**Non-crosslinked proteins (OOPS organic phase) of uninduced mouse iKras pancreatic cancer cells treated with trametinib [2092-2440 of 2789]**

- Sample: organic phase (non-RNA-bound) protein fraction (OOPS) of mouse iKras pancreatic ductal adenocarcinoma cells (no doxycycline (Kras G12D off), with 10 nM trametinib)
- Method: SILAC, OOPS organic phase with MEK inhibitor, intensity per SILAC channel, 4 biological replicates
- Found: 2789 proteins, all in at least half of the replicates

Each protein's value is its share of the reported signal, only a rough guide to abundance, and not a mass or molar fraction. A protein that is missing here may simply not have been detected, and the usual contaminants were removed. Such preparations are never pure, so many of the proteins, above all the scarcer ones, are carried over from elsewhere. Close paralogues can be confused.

Rank	Gene	Protein	Share (ppm)	Seen in
2092	Pih1d1	PIH1 domain-containing protein 1	11	3/4
2093	Plod1	Procollagen-lysine,2-oxoglutarate 5-dioxygenase 1	11	4/4
2094	Ubr5	E3 ubiquitin-protein ligase UBR5	11	4/4
2095	Dst	Dystonin	11	4/4
2096	Cpd	Carboxypeptidase D	11	3/4
2097	Fkbp8	Peptidyl-prolyl cis-trans isomerase FKBP8	11	4/4
2098	Plscr1	Phospholipid scramblase 1	11	4/4
2099	Eif2b2	Translation initiation factor eIF2B subunit beta	11	4/4
2100	Cbx1	Chromobox protein homolog 1	11	4/4
2101	Mrpl3	Large ribosomal subunit protein uL3m	11	3/4
2102	Sptlc2	Serine palmitoyltransferase 2	11	4/4
2103	Pigs	GPI-anchor transamidase component PIGS	11	4/4
2104	Epb41l1	Band 4.1-like protein 1	11	2/4
2105	Arid5b	AT-rich interactive domain-containing protein 5B	11	4/4
2106	Slc44a1	Choline transporter-like protein 1	11	4/4
2107	Mrps28	Small ribosomal subunit protein bS1m	11	4/4
2108	Mrpl1	Large ribosomal subunit protein uL1m	11	3/4
2109	Nup107	Nuclear pore complex protein Nup107	11	4/4
2110	Luzp1	Leucine zipper protein 1	11	3/4
2111	Eif2ak2	Interferon-induced, double-stranded RNA-activated protein kinase	11	4/4
2112	Ppp4r1	Serine/threonine-protein phosphatase 4 regulatory subunit 1	11	4/4
2113	Vps53	Vacuolar protein sorting-associated protein 53 homolog	11	4/4
2114	Gnl1	Guanine nucleotide-binding protein-like 1	11	4/4
2115	Coasy	Bifunctional coenzyme A synthase	11	4/4
2116	Eci2	Enoyl-CoA delta isomerase 2	11	4/4
2117	Skt	Sickle tail protein	10	4/4
2118	Csnk1d	Casein kinase I isoform delta	10	4/4
2119	Tbrg4	FAST kinase domain-containing protein 4	10	4/4
2120	Cpsf7	Cleavage and polyadenylation specificity factor subunit 7	10	4/4
2121	Cpsf1	Cleavage and polyadenylation specificity factor subunit 1	10	4/4
2122	Fip1l1	Pre-mRNA 3'-end-processing factor FIP1	10	4/4
2123	Itpk1	Inositol-tetrakisphosphate 1-kinase	10	4/4
2124	Exoc4	Exocyst complex component 4	10	4/4
2125	Ndufs2	NADH dehydrogenase [ubiquinone] iron-sulfur protein 2, mitochondrial	10	4/4
2126	Stk38	Serine/threonine-protein kinase 38	10	4/4
2127	Galns	N-acetylgalactosamine-6-sulfatase	10	4/4
2128	Irf2bp1	Interferon regulatory factor 2-binding protein 1	10	4/4
2129	Mrps18b	Small ribosomal subunit protein mS40	10	3/4
2130	Parvb	Beta-parvin	10	4/4
2131	Hip1	Huntingtin-interacting protein 1	10	3/4
2132	Dnajb1	DnaJ homolog subfamily B member 1	10	4/4
2133	Vps37c	Vacuolar protein sorting-associated protein 37C	10	4/4
2134	Smyd5	Protein-lysine N-trimethyltransferase SMYD5	10	3/4
2135	Septin8	Septin-8	10	3/4
2136	Fn1	Fibronectin	10	4/4
2137	Zc2hc1a	Zinc finger C2HC domain-containing protein 1A	10	4/4
2138	Apmap	Adipocyte plasma membrane-associated protein	10	3/4
2139	Cep55	Centrosomal protein of 55 kDa	10	3/4
2140	Nit2	Omega-amidase NIT2	10	4/4
2141	Heatr5a	HEAT repeat-containing protein 5A	10	4/4
2142	Epdr1	Mammalian ependymin-related protein 1	10	4/4
2143	Cnnm3	Metal transporter CNNM3	9.9	2/4
2144	Sap18	Histone deacetylase complex subunit SAP18	9.9	3/4
2145	Tubgcp2	Gamma-tubulin complex component 2	9.9	4/4
2146	Tbl1x	F-box-like/WD repeat-containing protein TBL1X	9.8	2/4
2147	Fbxo2	F-box only protein 2	9.8	3/4
2148	Mbd2	Methyl-CpG-binding domain protein 2	9.8	4/4
2149	Myo5a	Unconventional myosin-Va	9.8	4/4
2150	Atad1	Outer mitochondrial transmembrane helix translocase	9.8	4/4
2151	Ndufv3	NADH:ubiquinone oxidoreductase core subunit V3	9.8	3/4
2152	Exoc7	Exocyst complex component 7	9.7	4/4
2153	Trmt2a	tRNA (uracil-5-)-methyltransferase homolog A	9.7	4/4
2154	Epha2	Ephrin type-A receptor 2	9.6	4/4
2155	Ppfia1	Ppfia1 protein	9.6	3/4
2156	Cebpz	CCAAT/enhancer-binding protein zeta	9.6	4/4
2157	Usp10	Ubiquitin carboxyl-terminal hydrolase 10	9.6	4/4
2158	Gar1	H/ACA ribonucleoprotein complex subunit 1	9.6	4/4
2159	Adpgk	ADP-dependent glucokinase	9.6	4/4
2160	Grsf1	G-rich sequence factor 1	9.6	4/4
2161	Gsk3b	Glycogen synthase kinase-3 beta	9.5	4/4
2162	Map4k4	Mitogen-activated protein kinase kinase kinase kinase 4	9.5	3/4
2163	Eps15l1	Epidermal growth factor receptor substrate 15-like 1	9.5	3/4
2164	Akt1	RAC-alpha serine/threonine-protein kinase	9.4	4/4
2165	Lamp2	Lysosome-associated membrane glycoprotein 2	9.4	4/4
2166	Srgap2	SLIT-ROBO Rho GTPase-activating protein 2	9.4	4/4
2167	Pkp2	Plakophilin-2	9.4	4/4
2168	Bcl2l15	Bcl-2-like protein 15	9.3	3/4
2169	Bles03	UPF0696 protein C11orf68 homolog	9.3	4/4
2170	Hspa2	Heat shock-related 70 kDa protein 2	9.3	3/4
2171	Nvl	Nuclear valosin-containing protein-like	9.3	4/4
2172	Ndufb7	NADH dehydrogenase [ubiquinone] 1 beta subcomplex subunit 7	9.3	3/4
2173	Efnb2	Ephrin-B2	9.2	4/4
2174	Mms19	MMS19 nucleotide excision repair protein homolog	9.1	4/4
2175	Napg	Gamma-soluble NSF attachment protein	9.1	4/4
2176	Ago2	Protein argonaute-2	9.1	3/4
2177	Cert1	Ceramide transfer protein	9.1	4/4
2178	Plekho2	Pleckstrin homology domain-containing family O member 2	9.1	4/4
2179	Naa25	N-alpha-acetyltransferase 25, NatB auxiliary subunit	9.1	4/4
2180	Ube3a	Ubiquitin-protein ligase E3A	9.1	3/4
2181	Mvb12a	Multivesicular body subunit 12A	9	3/4
2182	Rpf2	Ribosome production factor 2 homolog	9	3/4
2183	Skic8	Superkiller complex protein 8	9	4/4
2184	Tdp1	Tyrosyl-DNA phosphodiesterase 1	9	4/4
2185	Ppp2r5e	Serine/threonine-protein phosphatase 2A 56 kDa regulatory subunit epsilon isoform	8.9	4/4
2186	Rfc3	Replication factor C subunit 3	8.9	3/4
2187	Wdr3	WD repeat-containing protein 3	8.9	4/4
2188	Crat	Carnitine O-acetyltransferase	8.9	4/4
2189	Dock1	Dedicator of cytokinesis protein 1	8.9	3/4
2190	Lgmn	Legumain	8.9	4/4
2191	Nxf1	Nuclear RNA export factor 1	8.8	4/4
2192	Man2b2	Epididymis-specific alpha-mannosidase	8.8	3/4
2193	Cnpy4	Protein canopy homolog 4	8.8	4/4
2194	Cttnbp2nl	CTTNBP2 N-terminal-like protein	8.8	4/4
2195	Srsf2	Serine/arginine-rich splicing factor 2	8.8	4/4
2196	Nit1	Deaminated glutathione amidase	8.8	4/4
2197	Taco1	Translational activator of cytochrome c oxidase 1	8.8	4/4
2198	Nolc1	Nucleolar and coiled-body phosphoprotein 1	8.7	3/4
2199	Pin4	Peptidyl-prolyl cis-trans isomerase NIMA-interacting 4	8.7	4/4
2200	Ssbp1	Single-stranded DNA-binding protein, mitochondrial	8.7	3/4
2201	Gprc5a	Retinoic acid-induced protein 3	8.7	4/4
2202	Noc4l	Nucleolar complex protein 4 homolog	8.7	4/4
2203	Pip4k2a	Phosphatidylinositol 5-phosphate 4-kinase type-2 alpha	8.7	3/4
2204	Elp3	Elongator complex protein 3	8.7	4/4
2205	Mtpap	Poly(A) RNA polymerase, mitochondrial	8.6	4/4
2206	Snx9	Sorting nexin-9	8.6	4/4
2207	Cwc22	Pre-mRNA-splicing factor CWC22 homolog	8.6	4/4
2208	Hdgfl2	Hepatoma-derived growth factor-related protein 2	8.6	3/4
2209	Cdkn2aip	CDKN2A-interacting protein	8.5	3/4
2210	Nsa2	Ribosome biogenesis protein NSA2 homolog	8.5	2/4
2211	Lsm1	U6 snRNA-associated Sm-like protein LSm1	8.5	3/4
2212	Mrps26	Small ribosomal subunit protein mS26	8.5	4/4
2213	Exosc6	Exosome complex component MTR3	8.5	3/4
2214	Acbd3	Golgi resident protein GCP60	8.4	4/4
2215	Itgav	Integrin alpha-V	8.4	3/4
2216	Rabgap1	Rab GTPase-activating protein 1	8.4	2/4
2217	Mri1	Methylthioribose-1-phosphate isomerase	8.3	4/4
2218	Ifi35	Interferon-induced 35 kDa protein homolog	8.3	4/4
2219	Exoc2	Exocyst complex component 2	8.3	4/4
2220	Rfc2	Replication factor C subunit 2	8.3	4/4
2221	Map3k20	Mitogen-activated protein kinase kinase kinase 20	8.3	3/4
2222	Scrn3	Secernin-3	8.2	4/4
2223	Ankfy1	Rabankyrin-5	8.2	3/4
2224	Pakap	PALM2-AKAP2 fusion protein	8.2	4/4
2225	Glyr1	Cytokine-like nuclear factor N-PAC	8.2	4/4
2226	Ube3c	Ubiquitin-protein ligase E3C	8.2	4/4
2227	Utp15	U3 small nucleolar RNA-associated protein 15 homolog	8.2	4/4
2228	Utp20	Small subunit processome component 20 homolog	8.2	4/4
2229	Cp	Ceruloplasmin	8.1	4/4
2230	Pcid2	PCI domain-containing protein 2	8.1	4/4
2231	Dus3l	tRNA-dihydrouridine(47) synthase [NAD(P)(+)]-like	8.1	4/4
2232	Arid1a	AT-rich interactive domain-containing protein 1A	8.1	4/4
2233	Them6	Protein THEM6	8.1	4/4
2234	Ints3	Integrator complex subunit 3	8.1	4/4
2235	Acsf3	Malonate--CoA ligase ACSF3, mitochondrial	8.1	4/4
2236	Lig3	DNA ligase 3	8.1	3/4
2237	Fmnl3/Fmnl2	Formin-like protein 3	8	4/4
2238	Luc7l3	Luc7-like protein 3	8	4/4
2239	Ddx50	ATP-dependent RNA helicase DDX50	8	4/4
2240	Rbm27	RNA-binding protein 27	7.9	4/4
2241	Trip10	Cdc42-interacting protein 4	7.8	4/4
2242	Stat2	Signal transducer and activator of transcription 2	7.8	4/4
2243	Dpp9	Dipeptidyl peptidase 9	7.8	4/4
2244	Stat3	Signal transducer and activator of transcription 3	7.8	4/4
2245	Uap1	UDP-N-acetylhexosamine pyrophosphorylase	7.7	4/4
2246	Nbas	Neuroblastoma amplified sequence	7.7	4/4
2247	Ehd2	EH domain-containing protein 2	7.7	4/4
2248	Mdp1	Magnesium-dependent phosphatase 1	7.7	4/4
2249	Larp7	La-related protein 7	7.7	4/4
2250	Alcam	CD166 antigen	7.7	3/4
2251	Ecd	Protein ecdysoneless homolog	7.7	4/4
2252	Stt3b	Dolichyl-diphosphooligosaccharide--protein glycosyltransferase subunit STT3B	7.7	4/4
2253	Stub1	E3 ubiquitin-protein ligase CHIP	7.7	4/4
2254	Tbc1d8b	TBC1 domain family member 8B	7.7	4/4
2255	Pdhx	Pyruvate dehydrogenase protein X component, mitochondrial	7.7	3/4
2256	Lmnb2	Lamin-B2	7.6	3/4
2257	Wdr75	WD repeat-containing protein 75	7.6	4/4
2258	Mlkl	Mixed lineage kinase domain-like protein	7.6	3/4
2259	Wdr36	WD repeat domain 36	7.6	4/4
2260	Rpp25l	Ribonuclease P protein subunit p25-like protein	7.6	4/4
2261	Eif2b3	Translation initiation factor eIF2B subunit gamma	7.5	4/4
2262	Sec24a	Protein transport protein Sec24A	7.5	4/4
2263	Pold1	DNA polymerase delta catalytic subunit	7.5	4/4
2264	Ybx3	Y-box-binding protein 3	7.5	4/4
2265	Atl2	Atlastin-2	7.5	4/4
2266	Rflnb	Refilin-B	7.4	4/4
2267	Txlna	Alpha-taxilin	7.4	4/4
2268	Nup205	MKIAA0225 protein	7.4	4/4
2269	Ttc27	Tetratricopeptide repeat protein 27	7.4	3/4
2270	Rbm15	RNA-binding protein 15	7.3	4/4
2271	Ncbp1	Nuclear cap-binding protein subunit 1	7.3	4/4
2272	Nol10	Nucleolar protein 10	7.3	4/4
2273	Nol11	Nucleolar protein 11	7.2	4/4
2274	Cask	Peripheral plasma membrane protein CASK	7.2	4/4
2275	Baz1a	Bromodomain adjacent to zinc finger domain protein 1A	7.1	4/4
2276	Stk11ip	Serine/threonine-protein kinase 11-interacting protein	7.1	4/4
2277	Hip1r	Huntingtin-interacting protein 1-related protein	7.1	4/4
2278	Palld	Palladin	7.1	4/4
2279	Uaca	Uveal autoantigen with coiled-coil domains and ankyrin repeats	7.1	3/4
2280	Hspbp1	Hsp70-binding protein 1	7	3/4
2281	Polr2h	DNA-directed RNA polymerases I, II, and III subunit RPABC3	7	4/4
2282	Champ1	Chromosome alignment-maintaining phosphoprotein 1	7	4/4
2283	Yes1	Tyrosine-protein kinase Yes	7	3/4
2284	Arhgef5	Rho guanine nucleotide exchange factor 5	7	4/4
2285	Actr10	Actin-related protein 10	6.9	4/4
2286	Lnpk	Endoplasmic reticulum junction formation protein lunapark	6.9	4/4
2287	Baiap2	BAR/IMD domain-containing adapter protein 2	6.9	4/4
2288	Commd9	COMM domain-containing protein 9	6.8	4/4
2289	Tars2	Threonine--tRNA ligase, mitochondrial	6.8	4/4
2290	Pld3	5'-3' exonuclease PLD3	6.8	3/4
2291	Chmp4c	Charged multivesicular body protein 4c	6.8	4/4
2292	Ccdc6	Coiled-coil domain-containing protein 6	6.8	4/4
2293	Pkn1	Serine/threonine-protein kinase N1	6.8	4/4
2294	Vps16	Vacuolar protein sorting-associated protein 16 homolog	6.7	3/4
2295	Tbc1d23	TBC1 domain family member 23	6.7	4/4
2296	Cd2bp2	CD2 antigen cytoplasmic tail-binding protein 2	6.7	4/4
2297	Prrc1	Protein PRRC1	6.7	4/4
2298	Ncaph	Condensin complex subunit 2	6.7	4/4
2299	Prkcd	Protein kinase C delta type	6.6	3/4
2300	Usp47	Ubiquitin carboxyl-terminal hydrolase 47	6.6	3/4
2301	Ptpn12	Tyrosine-protein phosphatase non-receptor type 12	6.6	4/4
2302	Ube2v2	Ubiquitin-conjugating enzyme E2 variant 2	6.6	4/4
2303	Unc5b	Netrin receptor UNC5B	6.6	4/4
2304	Ccdc93	Coiled-coil domain-containing protein 93	6.6	3/4
2305	Fhip2a	FHF complex subunit HOOK interacting protein 2A	6.5	4/4
2306	Strn4	Striatin-4	6.5	3/4
2307	Utp3	Something about silencing protein 10	6.5	3/4
2308	Tradd	Tumor necrosis factor receptor type 1-associated DEATH domain protein	6.5	4/4
2309	Poldip2	Polymerase delta-interacting protein 2	6.5	3/4
2310	Snx27	Sorting nexin-27	6.4	3/4
2311	Rrp9	U3 small nucleolar RNA-interacting protein 2	6.4	4/4
2312	Ints1	Integrator complex subunit 1	6.4	4/4
2313	Akt2	RAC-beta serine/threonine-protein kinase	6.4	3/4
2314	Lama5	Laminin subunit alpha-5	6.3	4/4
2315	Adam10	Disintegrin and metalloproteinase domain-containing protein 10	6.3	3/4
2316	Isy1	Pre-mRNA-splicing factor ISY1 homolog	6.3	4/4
2317	Tasor2	Protein TASOR 2	6.3	3/4
2318	Pcyt2	Ethanolamine-phosphate cytidylyltransferase	6.3	4/4
2319	Mrpl51	Large ribosomal subunit protein mL51	6.3	3/4
2320	Rfc5	Replication factor C subunit 5	6.2	3/4
2321	Gcc2	GRIP and coiled-coil domain-containing protein 2	6.2	3/4
2322	Rad21	Double-strand-break repair protein rad21 homolog	6.2	2/4
2323	Pi4k2a	Phosphatidylinositol 4-kinase type 2-alpha	6.2	3/4
2324	Pacsin3	Protein kinase C and casein kinase II substrate protein 3	6.2	3/4
2325	Myrf	Myelin regulatory factor	6.2	2/4
2326	Ciao1	Probable cytosolic iron-sulfur protein assembly protein CIAO1	6.2	3/4
2327	Psmg4	Proteasome assembly chaperone 4	6.2	4/4
2328	Pkn2	Serine/threonine-protein kinase N2	6.2	3/4
2329	Tnpo3	Transportin-3	6.2	4/4
2330	Npm3	Nucleoplasmin-3	6.1	2/4
2331	Tra2a	Transformer-2 protein homolog alpha	6.1	4/4
2332	Skic2	Superkiller complex protein 2	6.1	4/4
2333	Depdc7	DEP domain-containing protein 7	6.1	4/4
2334	Fnbp4	Formin-binding protein 4	6.1	4/4
2335	Smc4	Structural maintenance of chromosomes protein 4	6	3/4
2336	Rabggta	Geranylgeranyl transferase type-2 subunit alpha	6	3/4
2337	Trappc8	Trafficking protein particle complex 8	6	3/4
2338	Mark2	Serine/threonine-protein kinase MARK2	6	4/4
2339	Mrpl37	Large ribosomal subunit protein mL37	6	3/4
2340	Bin1	Myc box-dependent-interacting protein 1	6	4/4
2341	Msi2	RNA-binding protein Musashi homolog 2	5.9	3/4
2342	Palmd	Palmdelphin	5.9	3/4
2343	Stat6	Signal transducer and transcription activator 6	5.9	4/4
2344	Rin3	Ras and Rab interactor 3	5.9	4/4
2345	Srpk2	SRSF protein kinase 2	5.9	3/4
2346	Atxn2	Ataxin 2	5.9	4/4
2347	Arfgap3	ADP-ribosylation factor GTPase-activating protein 3	5.9	2/4
2348	Wfdc2	WAP four-disulfide core domain protein 2	5.8	4/4
2349	Hsd17b7	3-keto-steroid reductase/17-beta-hydroxysteroid dehydrogenase 7	5.8	3/4
2350	Smad4	Mothers against decapentaplegic homolog 4	5.8	3/4
2351	Hdac1	Histone deacetylase 1	5.8	4/4
2352	Phldb1	Pleckstrin homology-like domain family B member 1	5.8	4/4
2353	Nxn	Nucleoredoxin	5.8	4/4
2354	Srbd1	S1 RNA-binding domain-containing protein 1	5.8	3/4
2355	Irgq	Immunity-related GTPase family Q protein	5.7	4/4
2356	Ecsit	Evolutionarily conserved signaling intermediate in Toll pathway, mitochondrial	5.7	4/4
2357	Thada	tRNA (32-2'-O)-methyltransferase regulator THADA	5.7	4/4
2358	Cdk18	Cyclin-dependent kinase 18	5.7	4/4
2359	Pxn	Paxillin	5.7	4/4
2360	Mcc	Mutated in colorectal cancers	5.6	2/4
2361	Chtop	Chromatin target of PRMT1 protein	5.6	3/4
2362	Ube2c	Ubiquitin-conjugating enzyme E2 C	5.6	4/4
2363	Psmg2	Proteasome assembly chaperone 2	5.6	2/4
2364	Homer3	Homer protein homolog 3	5.6	4/4
2365	Cmas	N-acylneuraminate cytidylyltransferase	5.5	3/4
2366	Kif1c	Kinesin-like protein KIF1C	5.5	4/4
2367	Rps6ka3	Ribosomal protein S6 kinase alpha-3	5.5	4/4
2368	Ech1	Delta(3,5)-Delta(2,4)-dienoyl-CoA isomerase, mitochondrial	5.5	2/4
2369	Ikbkb	Inhibitor of nuclear factor kappa-B kinase subunit beta	5.5	3/4
2370	Serpine1	Plasminogen activator inhibitor 1	5.5	3/4
2371	Brat1	Integrator complex assembly factor BRAT1	5.5	4/4
2372	Thrap3	Thyroid hormone receptor-associated protein 3	5.4	4/4
2373	Rbm34	RNA-binding protein 34	5.4	3/4
2374	Mphosph8	M-phase phosphoprotein 8	5.4	4/4
2375	Vps52	Vacuolar protein sorting-associated protein 52 homolog	5.4	4/4
2376	Lman1	Protein ERGIC-53	5.4	2/4
2377	Dctn5	Dynactin subunit 5	5.4	3/4
2378	Dnajc11	DnaJ homolog subfamily C member 11	5.3	4/4
2379	Hibch	3-hydroxyisobutyryl-CoA hydrolase, mitochondrial	5.3	4/4
2380	Psme4	Proteasome activator complex subunit 4	5.3	3/4
2381	Nop14	Nucleolar protein 14	5.3	3/4
2382	Pdx1	Pancreas/duodenum homeobox protein 1	5.3	3/4
2383	Ncbp2	Nuclear cap-binding protein subunit 2	5.3	3/4
2384	Exosc10	Exosome complex component 10	5.3	4/4
2385	Abcg2	Broad substrate specificity ATP-binding cassette transporter ABCG2	5.3	3/4
2386	Tnpo2	Transportin-2	5.3	4/4
2387	Btaf1	B-TFIID TATA-box binding protein associated factor 1	5.2	4/4
2388	Sdhaf2	Succinate dehydrogenase assembly factor 2, mitochondrial	5.2	3/4
2389	Noc2l	Nucleolar complex protein 2 homolog	5.2	2/4
2390	Trip13	Pachytene checkpoint protein 2 homolog	5.2	4/4
2391	Parn	Poly(A)-specific ribonuclease PARN	5.2	4/4
2392	Arhgef40	Rho guanine nucleotide exchange factor 40	5.1	4/4
2393	Dnaaf5	Dynein axonemal assembly factor 5	5.1	4/4
2394	Echdc1	Ethylmalonyl-CoA decarboxylase	5.1	4/4
2395	Kif2a	Kinesin-like protein KIF2A	5.1	4/4
2396	Tbcb	Tubulin-folding cofactor B	5.1	2/4
2397	Eefsec	Selenocysteine-specific elongation factor	5.1	3/4
2398	Sigirr	Single Ig IL-1-related receptor	5.1	2/4
2399	Osgep	tRNA N6-adenosine threonylcarbamoyltransferase	5	4/4
2400	Mtch1	Mitochondrial carrier homolog 1	5	3/4
2401	Mettl13	eEF1A lysine and N-terminal methyltransferase	5	3/4
2402	Vps25	Vacuolar protein-sorting-associated protein 25	5	4/4
2403	Supt5h	Transcription elongation factor SPT5	5	3/4
2404	Macf1	Microtubule-actin cross-linking factor 1, isoforms 1/2/3/4	5	4/4
2405	Maged1	Melanoma-associated antigen D1	5	4/4
2406	Sh3d19	SH3 domain-containing protein 19	5	3/4
2407	Ltn1	E3 ubiquitin-protein ligase listerin	5	4/4
2408	Ddx56	Probable ATP-dependent RNA helicase DDX56	4.9	3/4
2409	Trim47	E3 ubiquitin-protein ligase TRIM47	4.9	4/4
2410	Pwp2	Periodic tryptophan protein 2 homolog	4.9	3/4
2411	Osbpl9	Oxysterol-binding protein-related protein 9	4.9	4/4
2412	Efemp1	EGF-containing fibulin-like extracellular matrix protein 1	4.9	4/4
2413	Sbf1	Myotubularin-related protein 5	4.9	3/4
2414	Prp4k	Serine/threonine-protein kinase PRP4 homolog	4.9	3/4
2415	Dcp1a	mRNA-decapping enzyme 1A	4.8	3/4
2416	Son	Protein SON	4.8	3/4
2417	Ddx54	ATP-dependent RNA helicase DDX54	4.8	3/4
2418	Zzef1	Zinc finger ZZ-type and EF-hand domain-containing protein 1	4.8	4/4
2419	Trip6	Thyroid receptor-interacting protein 6	4.8	4/4
2420	Gmppa	Mannose-1-phosphate guanylyltransferase regulatory subunit alpha	4.8	3/4
2421	Utp14a	U3 small nucleolar RNA-associated protein 14 homolog A	4.8	3/4
2422	Dek	Protein DEK	4.8	4/4
2423	Mdn1	Midasin	4.7	3/4
2424	Ncor1	Nuclear receptor corepressor 1	4.7	3/4
2425	Pop1	Processing of precursor 1, ribonuclease P/MRP family, (S. cerevisiae)	4.7	3/4
2426	Zc3h14	Zinc finger CCCH domain-containing protein 14	4.7	4/4
2427	Dhrs4	Dehydrogenase/reductase SDR family member 4	4.6	2/4
2428	Mrpl13	Large ribosomal subunit protein uL13m	4.6	3/4
2429	Fbln2	Fibulin-2	4.6	2/4
2430	Tgfb2	Transforming growth factor beta-2 proprotein	4.6	3/4
2431	Zc3h7b	Zinc finger CCCH type containing 7B	4.6	3/4
2432	Naprt	Nicotinate phosphoribosyltransferase	4.5	4/4
2433	Pak4	Serine/threonine-protein kinase PAK 4	4.5	4/4
2434	Cog7	Conserved oligomeric Golgi complex subunit 7	4.5	4/4
2435	Creld2	Protein disulfide isomerase Creld2	4.5	4/4
2436	Stx16	Syntaxin-16	4.5	4/4
2437	Rbms1	RNA-binding motif, single-stranded-interacting protein 1	4.5	3/4
2438	Vps11	Vacuolar protein sorting-associated protein 11 homolog	4.4	2/4
2439	Nufip2	FMR1-interacting protein NUFIP2	4.4	4/4
2440	Hexim1	Protein HEXIM1	4.4	2/4